PE O-18:1_20:1

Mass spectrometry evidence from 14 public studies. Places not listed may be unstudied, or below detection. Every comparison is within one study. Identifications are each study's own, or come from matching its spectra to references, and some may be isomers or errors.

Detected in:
  MIA PaCa-2 cells (Homo sapiens): 3 studies
  Abram cells (Canis lupus familiaris): 1 study
  Angus cells (Canis lupus familiaris): 1 study
  Bliley cells (Canis lupus familiaris): 1 study
  C2 cells (Canis lupus familiaris): 1 study
  CML10C2 cells (Canis lupus familiaris): 1 study
  CML6M cells (Canis lupus familiaris): 1 study
  CMT12 cells (Canis lupus familiaris): 1 study
  CMT27 cells (Canis lupus familiaris): 1 study
  CTAC cells (Canis lupus familiaris): 1 study
  Cindy-HSA cells (Canis lupus familiaris): 1 study
  D17 cells (Canis lupus familiaris): 1 study
  DH82 cells (Canis lupus familiaris): 1 study
  Den-HSA cells (Canis lupus familiaris): 1 study
  Gracie cells (Canis lupus familiaris): 1 study
  HMPOS cells (Canis lupus familiaris): 1 study
  Jones cells (Canis lupus familiaris): 1 study
  McKinley cells (Canis lupus familiaris): 1 study
  Nike cells (Canis lupus familiaris): 1 study
  OS24 cells (Canis lupus familiaris): 1 study
  OSA8 cells (Canis lupus familiaris): 1 study
  PARKS cells (Canis lupus familiaris): 1 study
  SB cells (Canis lupus familiaris): 1 study
  STSA-1 cells (Canis lupus familiaris): 1 study
  Tyler1 cells (Canis lupus familiaris): 1 study
  Tyler2 cells (Canis lupus familiaris): 1 study
  Yamane cells (Canis lupus familiaris): 1 study
  skeletal muscle (Danio rerio): 1 study
  tongue (Homo sapiens): 1 study
  PANC-1 cells (Homo sapiens): 1 study
  RCC4 cells (Homo sapiens): 1 study
  dorsolateral prefrontal cortex (Homo sapiens): 1 study
  brain (Mesocricetus auratus): 1 study
  brain (Mus musculus): 1 study
  brown adipose tissue (Mus musculus): 1 study
  eye (Mus musculus): 1 study
  kidney (Mus musculus): 1 study
  bone marrow myeloid cells (Mus musculus): 1 study
  CD8+ T cells (Mus musculus): 1 study
  hippocampus (Rattus norvegicus): 1 study
  gastrocnemius muscle (Rattus norvegicus): 1 study
  heart (Rattus norvegicus): 1 study
  kidney (Rattus norvegicus): 1 study
  lung (Rattus norvegicus): 1 study

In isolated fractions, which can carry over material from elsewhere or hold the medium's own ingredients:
  skeletal muscle, mitochondria (Mus musculus): 1 study

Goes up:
  activated OT-I CD8+ T cells from mice expanded in culture; phosphoethanolamine (3 days) vs control medium: 1.8× (n=5)
  activated OT-I CD8+ T cells from mice expanded in culture; phosphoethanolamine (5 days) vs control medium: 2× (n=5)